# ZFAND2A – AN1-type zinc finger protein 2A in Homo sapiens

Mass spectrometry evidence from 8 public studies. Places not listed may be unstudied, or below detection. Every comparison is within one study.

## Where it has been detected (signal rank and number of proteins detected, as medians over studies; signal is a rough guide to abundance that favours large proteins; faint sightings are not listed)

• HFFF-TERT fibroblasts (Homo sapiens with human cytomegalovirus): rank 2900 of 5800 (1 study)

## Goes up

• human A375 melanoma cells; riboflavin-deficient vs 1 µM riboflavin medium, 96 h: quantified only in deficient 96 h (n=5)
• human HEK293T cells; MG132 vs DMSO in complete medium: 47× (n=4)
• human HEK293T cells; MLN4924 vs DMSO in complete medium: 2.7× (n=4)
• human HFFF-TERT fibroblasts; MG132 (from 2 h after infection) vs no MG132, in vaccinia virus infection at 12 h: 5.9× (n=3)
• human HT-1080 fibrosarcoma cells; elesclomol with CuCl2 vs vehicle (DMSO): 67× (n=3)
• human HT-1080 fibrosarcoma cells; RSL3 vs vehicle (DMSO): 1.8× (n=3)
• human Huh7 hepatoma cells; 10 mM FAC vs untreated: 1.8× (n=4)
• human Huh7 hepatoma cells; 10 mM FAC with copper vs untreated: 4.9× (n=4)
• human Huh7 hepatoma cells; 10 mM FAC with copper vs 10 mM FAC alone: 2.7× (n=4)
• human IMR90 lung fibroblasts; 8 uM Bortezomib (4 h) vs untreated, proliferative cells: quantified only in Prolif. + Bortezomib (n=4)
• human IMR90 lung fibroblasts; 8 uM Bortezomib (4 h) vs untreated, senescent cells: quantified only in Senescent + Bortezomib (n=4)
• human NCI-H1944 lung adenocarcinoma cells; IFN-γ (48 h) vs no IFN-γ, both with negative control siRNA: 1.8× (n=3)